Gallus gallus U2AF2 – U2 snRNP auxiliary factor large subunit

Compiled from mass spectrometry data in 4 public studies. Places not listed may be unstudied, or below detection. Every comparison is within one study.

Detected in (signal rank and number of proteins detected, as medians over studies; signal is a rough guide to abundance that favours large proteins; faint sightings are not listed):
* midbrain | no. 270 of 5800 (1 study)
* chondrogenic micromass culture | no. 310 of 5900 (1 study)
* bursa of Fabricius (Gallus gallus with Reticuloendotheliosis virus) | no. 1100 of 5600 (1 study)

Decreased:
* chondrogenic micromass cultures from chicken embryonic limb bud chondroprogenitor cells; day 15 vs day 1 of chondrogenic culture: 1.7-fold (n=3)

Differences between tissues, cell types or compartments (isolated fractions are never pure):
* Gallus gallus embryo cells; migrasomes (collagen) vs cell body: 1.6-fold lower (n=3)
* Gallus gallus embryo cells; migrasomes (trypsin) vs cell body: 1.8-fold lower (n=2)